Rgs12 Regulator of G-protein signaling 12 in Rattus norvegicus [O08774]

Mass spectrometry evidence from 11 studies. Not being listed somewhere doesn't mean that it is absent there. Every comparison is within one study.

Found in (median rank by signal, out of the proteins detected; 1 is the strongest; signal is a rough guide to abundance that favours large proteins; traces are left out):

skeletal muscle; no. 160 of 3400 (1 study)
frontal cortex; no. 2300 of 6700 (1 study)
hippocampus; no. 3400 of 8900 (2 studies, 3100 to 3700)
lung; no. 2700 of 5100 (3 studies, 1200 to 3700)
brain; no. 3400 of 5500 (2 studies, 1300 to 5400)
INS-1E cells; no. 5500 of 10000 (1 study)

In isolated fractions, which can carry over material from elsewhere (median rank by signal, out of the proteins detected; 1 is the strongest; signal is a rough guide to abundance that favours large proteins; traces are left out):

frontal cortex, synaptosomes; no. 1900 of 6700 (1 study)

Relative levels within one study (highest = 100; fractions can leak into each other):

skeletal muscle 100, kidney 3, lung 2, testis 1
fractions of INS-1E cells: nucleus 100, cytoplasm 47, whole 39, membranes 33

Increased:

3 days of differentiation vs undifferentiated myoblasts — membrane-enriched fraction of rat L6 myoblast cell line differentiated into myotubes — 1.5-fold (n=3)

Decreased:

MCAO with 1 day reperfusion vs sham — right cerebral cortex of adult rats — 1.7-fold (n=4)
NHE6 knockout vs wild type — hippocampus of young (1.5-month-old) male rats — 1.5-fold (n=7)

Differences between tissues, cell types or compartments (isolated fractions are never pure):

nucleus vs total lysate — Rattus norvegicus INS-1E cells — 2.5-fold higher (n=3)
kidney vs lung — Rattus norvegicus — quantified only in lung (n=8, technical repeats)
leg muscle vs kidney — Rattus norvegicus — 36-fold higher (n=4)
testis vs kidney — Rattus norvegicus — 3.6-fold lower (n=4)

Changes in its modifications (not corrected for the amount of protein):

S671 phosphorylation (O08774): DNP vs untreated — differentiated rat L6 myotubes — 1.5-fold lower (n=4)
S850 phosphorylation (O08774): hyperosmotic stress vs untreated — differentiated rat L6 myotubes — 1.7-fold lower (n=3)
S879 phosphorylation (O08774): thapsigargin vs untreated — differentiated rat L6 myotubes — 1.6-fold higher (n=4)
S943 phosphorylation (O08774): hyperosmotic stress vs untreated — differentiated rat L6 myotubes — 5.3-fold lower (n=3)